RPUSD2 (RNA pseudouridine synthase domain containing 2) in Chlorocebus sabaeus [A0A0D9R5B7]

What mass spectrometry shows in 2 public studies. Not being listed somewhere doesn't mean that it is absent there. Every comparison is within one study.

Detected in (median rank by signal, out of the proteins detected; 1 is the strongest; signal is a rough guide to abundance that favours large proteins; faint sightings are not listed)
- COS-7 cells; rank 3600 of 7900 (1 study)
- Vero E6 cells; rank 2800 of 4000 (1 study)
- Vero E6 cells (Chlorocebus sabaeus with Severe acute respiratory syndrome coronavirus 2); rank 2900 of 4300 (1 study)